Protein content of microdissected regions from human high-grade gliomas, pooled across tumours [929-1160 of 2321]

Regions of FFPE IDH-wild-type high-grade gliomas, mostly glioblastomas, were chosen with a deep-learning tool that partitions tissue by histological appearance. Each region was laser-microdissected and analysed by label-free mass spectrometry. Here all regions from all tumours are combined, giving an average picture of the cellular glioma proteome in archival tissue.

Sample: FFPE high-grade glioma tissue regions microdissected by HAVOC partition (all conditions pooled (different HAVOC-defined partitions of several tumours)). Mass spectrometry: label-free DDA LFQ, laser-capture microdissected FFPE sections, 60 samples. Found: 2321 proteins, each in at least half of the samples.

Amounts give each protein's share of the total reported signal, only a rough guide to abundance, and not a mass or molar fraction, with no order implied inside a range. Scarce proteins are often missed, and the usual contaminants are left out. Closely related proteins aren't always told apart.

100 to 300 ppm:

| symbol | protein name |
| --- | --- |
| ACADM | Medium-chain specific acyl-CoA dehydrogenase, mitochondrial |
| ACADVL | Very long-chain specific acyl-CoA dehydrogenase, mitochondrial |
| ACLY | ATP-citrate synthase |
| ACSF3 | Malonate--CoA ligase ACSF3, mitochondrial |
| ACYP2 | Acylphosphatase-2 |
| ADH5 | Alcohol dehydrogenase class-3 |
| ANP32A | Acidic leucine-rich nuclear phosphoprotein 32 family member A |
| ARCN1 | Coatomer subunit delta |
| ARHGAP1 | Rho GTPase-activating protein 1 |
| ARL6IP5 | PRA1 family protein 3 |
| ASAH1 | Acid ceramidase |
| ATAT1 | Alpha-tubulin N-acetyltransferase 1 |
| ATP6V0D1 | V-type proton ATPase subunit d 1 |
| ATP6V1G2 | V-type proton ATPase subunit G 2 |
| ATXN10 | Ataxin-10 |
| BASP1 | Brain acid soluble protein 1 |
| BCAS2 | Pre-mRNA-splicing factor SPF27 |
| BCL2L13 | Bcl-2-like protein 13 |
| BLVRA | Biliverdin reductase A |
| CACYBP | Calcyclin-binding protein |
| CAPZA1 | F-actin-capping protein subunit alpha-1 |
| CASK | Peripheral plasma membrane protein CASK |
| CAT | Catalase |
| CCDC124 | Coiled-coil domain-containing protein 124 |
| CD47 | Leukocyte surface antigen CD47 |
| CD59 | CD59 glycoprotein |
| CDC37 | Hsp90 co-chaperone Cdc37 |
| CDH2 | Cadherin-2 |
| CHD4 | Chromodomain-helicase-DNA-binding protein 4 |
| CHDH | Choline dehydrogenase, mitochondrial |
| COPB2 | Coatomer subunit beta' |
| COPS4 | COP9 signalosome complex subunit 4 |
| COX7A2 | Cytochrome c oxidase subunit 7A2, mitochondrial |
| CP | Ceruloplasmin |
| CRKL | Crk-like protein |
| CYC1 | Cytochrome c1, heme protein, mitochondrial |
| DCLK1 | Serine/threonine-protein kinase DCLK1 |
| DCTN2 | Dynactin subunit 2 |
| DCTPP1 | dCTP pyrophosphatase 1 |
| DDX6 | Probable ATP-dependent RNA helicase DDX6 |
| DEK | Protein DEK |
| DKC1 | H/ACA ribonucleoprotein complex subunit DKC1 |
| DKK3 | Dickkopf-related protein 3 |
| DPYSL4 | Dihydropyrimidinase-related protein 4 |
| DTNA | Dystrobrevin alpha |
| DYNC1I2 | Cytoplasmic dynein 1 intermediate chain 2 |
| DYNLL2/DYNLL1 | Dynein light chain 2, cytoplasmic |
| ECHS1 | Enoyl-CoA hydratase, mitochondrial |
| EFHD2 | EF-hand domain-containing protein D2 |
| EIF2AK2 | Interferon-induced, double-stranded RNA-activated protein kinase |
| EIF2S2 | Eukaryotic translation initiation factor 2 subunit 2 |
| EIF3A | Eukaryotic translation initiation factor 3 subunit A |
| ELAVL4/ELAVL2 | ELAV-like protein 4 |
| EPDR1 | Mammalian ependymin-related protein 1 |
| EPRS1 | Bifunctional glutamate/proline--tRNA ligase |
| ETF1 | Eukaryotic peptide chain release factor subunit 1 |
| F13A1 | Coagulation factor XIII A chain |
| FKBP1A | Peptidyl-prolyl cis-trans isomerase FKBP1A |
| FLOT1 | Flotillin-1 |
| FLOT2 | Flotillin-2 |
| FMNL2 | Formin-like protein 2 |
| FXR1 | RNA-binding protein FXR1 |
| G6PD | Glucose-6-phosphate 1-dehydrogenase |
| GATD3 | Glutamine amidotransferase-like class 1 domain-containing protein 3, mitochondrial |
| GNPDA1/GNPDA2 | Glucosamine-6-phosphate deaminase 1 |
| GPX1 | Glutathione peroxidase 1 |
| GRB2 | Growth factor receptor-bound protein 2 |
| GSDME | Gasdermin-E |
| GSS | Glutathione synthetase |
| GSTK1 | Glutathione S-transferase kappa 1 |
| GSTM2 | Glutathione S-transferase Mu 2 |
| H1-10 | Histone H1.10 |
| H1-4 | Histone H1.4 |
| HDAC2 | Histone deacetylase 2 |
| HLA-DRB1 | HLA class II histocompatibility antigen, DRB1 beta chain |
| HNRNPF | Heterogeneous nuclear ribonucleoprotein F |
| HPRT1 | Hypoxanthine-guanine phosphoribosyltransferase |
| HSP90AB2P | Putative heat shock protein HSP 90-beta 2 |
| IMPDH2 | Inosine-5'-monophosphate dehydrogenase 2 |
| ITPA | Inosine triphosphate pyrophosphatase |
| KHDRBS1 | KH domain-containing, RNA-binding, signal transduction-associated protein 1 |
| LUC7L3 | Luc7-like protein 3 |
| MAPT | Microtubule-associated protein tau |
| MARS1 | Methionine--tRNA ligase, cytoplasmic |
| MLC1 | Membrane protein MLC1 |
| MLEC | Malectin |
| MSI2 | RNA-binding protein Musashi homolog 2 |
| MYLK | Myosin light chain kinase, smooth muscle |
| NDUFB4 | NADH dehydrogenase [ubiquinone] 1 beta subcomplex subunit 4 |
| NFIB | Nuclear factor 1 B-type |
| NIPSNAP1 | Protein NipSnap homolog 1 |
| NOP58 | Nucleolar protein 58 |
| NRAS | GTPase NRas |
| NUTF2 | Nuclear transport factor 2 |
| ORM1 | Alpha-1-acid glycoprotein 1 |
| ORM2 | Alpha-1-acid glycoprotein 2 |
| OXCT1 | Succinyl-CoA:3-ketoacid coenzyme A transferase 1, mitochondrial |
| PALS2 | Protein PALS2 |
| PDCD6IP | Programmed cell death 6-interacting protein |
| PDXP | Chronophin |
| PEF1 | Peflin |
| PFDN2 | Prefoldin subunit 2 |
| PIR | Pirin |
| PITHD1 | PITH domain-containing protein 1 |
| PNPO | Pyridoxine-5'-phosphate oxidase |
| PPP1R12A | Protein phosphatase 1 regulatory subunit 12A |
| PRKAR1A | cAMP-dependent protein kinase type I-alpha regulatory subunit |
| PRPSAP2 | Phosphoribosyl pyrophosphate synthase-associated protein 2 |
| PSMA3 | Proteasome subunit alpha type-3 |
| PSMB7 | Proteasome subunit beta type-7 |
| PSMC1 | 26S proteasome regulatory subunit 4 |
| PSMD14 | 26S proteasome non-ATPase regulatory subunit 14 |
| PSME1 | Proteasome activator complex subunit 1 |
| PTGR1 | Prostaglandin reductase 1 |
| PTPN11 | Tyrosine-protein phosphatase non-receptor type 11 |
| PUF60 | Poly(U)-binding-splicing factor PUF60 |
| PURB | Transcriptional regulator protein Pur-beta |
| RAB31 | Ras-related protein Rab-31 |
| RAB35 | Ras-related protein Rab-35 |
| RAB4A | Ras-related protein Rab-4A |
| RAB8B | Ras-related protein Rab-8B |
| RABEP2 | Rab GTPase-binding effector protein 2 |
| RBM14 | RNA-binding protein 14 |
| RBM3 | RNA-binding protein 3 |
| REEP5 | Receptor expression-enhancing protein 5 |
| RPA1 | Replication protein A 70 kDa DNA-binding subunit |
| RPL19 | Large ribosomal subunit protein eL19 |
| RPL29 | Large ribosomal subunit protein eL29 |
| RPL35A | Large ribosomal subunit protein eL33 |
| RPN2 | Dolichyl-diphosphooligosaccharide--protein glycosyltransferase subunit 2 |
| RPS27 | Small ribosomal subunit protein eS27 |
| RUFY3 | Protein RUFY3 |
| SCCPDH | Saccharopine dehydrogenase-like oxidoreductase |
| SEC14L2/SEC14L3 | SEC14-like protein 2 |
| SEC31A | Protein transport protein Sec31A |
| SEPTIN3 | Neuronal-specific septin-3 |
| SLC1A4 | Neutral amino acid transporter A |
| SLC25A13 | Electrogenic aspartate/glutamate antiporter SLC25A13, mitochondrial |
| SLC4A4 | Electrogenic sodium bicarbonate cotransporter 1 |
| SNRNP200 | U5 small nuclear ribonucleoprotein 200 kDa helicase |
| SNRPA | U1 small nuclear ribonucleoprotein A |
| SNTB1 | Beta-1-syntrophin |
| SNX2 | Sorting nexin-2 |
| SORD | Sorbitol dehydrogenase |
| SRP72 | Signal recognition particle subunit SRP72 |
| STAG2/STAG3/STAG1 | Cohesin subunit SA-2 |
| STAT1 | Signal transducer and activator of transcription 1-alpha/beta |
| STX12 | Syntaxin-12 |
| STX7 | Syntaxin-7 |
| SUCLG2 | Succinate--CoA ligase [GDP-forming] subunit beta, mitochondrial |
| SUGT1 | Protein SGT1 homolog |
| TARS1 | Threonine--tRNA ligase 1, cytoplasmic |
| TFG | Protein TFG |
| TMED9 | Transmembrane emp24 domain-containing protein 9 |
| TMX1 | Thioredoxin-related transmembrane protein 1 |
| TOP2B | DNA topoisomerase 2-beta |
| TPR | Nucleoprotein TPR |
| TRA2A | Transformer-2 protein homolog alpha |
| TSNAX | Translin-associated protein X |
| TST | Thiosulfate sulfurtransferase |
| TUBB6 | Tubulin beta-6 chain |
| UBAP2L | Ubiquitin-associated protein 2-like |
| UBE2L3 | Ubiquitin-conjugating enzyme E2 L3 |
| UBE2M | NEDD8-conjugating enzyme Ubc12 |
| UBQLN1 | Ubiquilin-1 |
| UCHL3 | Ubiquitin carboxyl-terminal hydrolase isozyme L3 |
| UQCRFS1/UQCRFS1P1 | Cytochrome b-c1 complex subunit Rieske, mitochondrial |
| USO1 | General vesicular transport factor p115 |
| VDAC3 | Non-selective voltage-gated ion channel VDAC3 |
| VILL | Villin-like protein |
| VPS26B | Vacuolar protein sorting-associated protein 26B |
| WARS1 | Tryptophan--tRNA ligase, cytoplasmic |
| XPO1 | Exportin-1 |
| ZYX | Zyxin |

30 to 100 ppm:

| gene | protein name |
| --- | --- |
| ABCF1 | ATP-binding cassette sub-family F member 1 |
| ALDH1A1 | Aldehyde dehydrogenase 1A1 |
| ATP1B2 | Sodium/potassium-transporting ATPase subunit beta-2 |
| CAD | Multifunctional protein CAD |
| CDS2 | Phosphatidate cytidylyltransferase 2 |
| CFL2 | Cofilin-2 |
| CHI3L1 | Chitinase-3-like protein 1 |
| CPSF6 | Cleavage and polyadenylation specificity factor subunit 6 |
| CSK | Tyrosine-protein kinase CSK |
| CTBP1 | C-terminal-binding protein 1 |
| DBNL | Drebrin-like protein |
| DNAJB1 | DnaJ homolog subfamily B member 1 |
| DUT | Deoxyuridine 5'-triphosphate nucleotidohydrolase, mitochondrial |
| EIF2S3/EIF2S3B | Eukaryotic translation initiation factor 2 subunit 3 |
| EIF4A2 | Eukaryotic initiation factor 4A-II |
| FABP3 | Fatty acid-binding protein, heart |
| FGF1 | Fibroblast growth factor 1 |
| GBE1 | 1,4-alpha-glucan-branching enzyme |
| GCDH | Glutaryl-CoA dehydrogenase, mitochondrial |
| GGT5 | Glutathione hydrolase 5 proenzyme |
| GMPS | GMP synthase [glutamine-hydrolyzing] |
| GNL1 | Guanine nucleotide-binding protein-like 1 |
| GSTO1 | Glutathione S-transferase omega-1 |
| HRG | Histidine-rich glycoprotein |
| HSDL2 | Hydroxysteroid dehydrogenase-like protein 2 |
| IQGAP2 | Ras GTPase-activating-like protein IQGAP2 |
| KTN1 | Kinectin |
| LANCL1 | Glutathione S-transferase LANCL1 |
| LIMA1 | LIM domain and actin-binding protein 1 |
| LIN7C/LIN7A | Protein lin-7 homolog C |
| MACF1 | Microtubule actin crosslinking factor 1 |
| MAP4K4/MINK1 | Mitogen-activated protein kinase kinase kinase kinase 4 |
| MAP7D1 | MAP7 domain-containing protein 1 |
| MCCC2 | Methylcrotonoyl-CoA carboxylase beta chain, mitochondrial |
| NDUFV2 | NADH dehydrogenase [ubiquinone] flavoprotein 2, mitochondrial |
| OAT | Ornithine aminotransferase, mitochondrial |
| PICALM | Phosphatidylinositol-binding clathrin assembly protein |
| PLCD3 | 1-phosphatidylinositol 4,5-bisphosphate phosphodiesterase delta-3 |
| PRNP | Major prion protein |
| PRRT2 | Proline-rich transmembrane protein 2 |
| PRXL2A | Peroxiredoxin-like 2A |
| PSMB4 | Proteasome subunit beta type-4 |
| RABGGTA | Geranylgeranyl transferase type-2 subunit alpha |
| RBM8A | RNA-binding protein 8A |
| RELA | Transcription factor p65 |
| RRAGC/RRAGD | Ras-related GTP-binding protein C |
| S100A13 | Protein S100-A13 |
| SART3 | Spliceosome associated factor 3, U4/U6 recycling protein |
| SCAMP3 | Secretory carrier-associated membrane protein 3 |
| SEPTIN10 | Septin-10 |
| SERPINC1 | Antithrombin-III |
| SIRT2 | NAD-dependent protein deacetylase sirtuin-2 |
| SLC2A14/SLC2A3 | Solute carrier family 2, facilitated glucose transporter member 14 |
| SNCA | Alpha-synuclein |
| SUCLA2 | Succinate--CoA ligase [ADP-forming] subunit beta, mitochondrial |
| TMEM33 | Transmembrane protein 33 |
| TSN | Translin |
| TXNL1 | Thioredoxin-like protein 1 |